TG 20:4_38:6

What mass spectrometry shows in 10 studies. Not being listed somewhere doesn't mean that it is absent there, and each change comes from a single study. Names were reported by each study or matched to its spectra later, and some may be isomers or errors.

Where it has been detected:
blood plasma (Homo sapiens) | 3 studies
liver (Mus musculus) | 2 studies
blood serum (Homo sapiens) | 1 study
umbilical cord blood plasma (Homo sapiens) | 1 study
A549 cells (Homo sapiens) | 1 study
liver tumor (Mus musculus) | 1 study

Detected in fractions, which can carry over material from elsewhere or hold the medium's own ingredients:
SH-SY5Y cells, endolysosomes (Homo sapiens) | 1 study

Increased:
bone marrow-derived macrophages from male C57BL/6J mice; TLR3 ligand (48 h) vs no ligand, both preloaded with acetylated LDL: 7.5-fold (n=4)
bone marrow-derived macrophages from male C57BL/6J mice; TLR4 ligand (48 h) vs no ligand, both preloaded with acetylated LDL: 16-fold (n=4)
bone marrow-derived macrophages from male C57BL/6J mice; TLR7 ligand (48 h) vs no ligand, both preloaded with acetylated LDL: 9.7-fold (n=4)
liver of adult male C57BL/6N mice; high fat diet vs control diet, both PBS injected: 9.7-fold (n=4)
hepatocellular carcinoma tumor tissue of adult male C57BL/6N mice vs liver of adult male C57BL/6N mice; tumor vs adjacent liver, high fat diet with diethylnitrosamine: 3.6-fold (n=4)

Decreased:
human A549 lung cancer cells with doxycycline-inducible NRF2 shRNA and rescue construct; NRF2 Neh4,5 mutant vs luciferase construct, both with doxycycline: 2-fold (n=4)
liver of adult male mice; chronic 10% CCl4 vs olive oil control: 2.3-fold (n=6)
liver of adult male mice; acute 5% CCl4 vs olive oil control: 1.6-fold (n=6)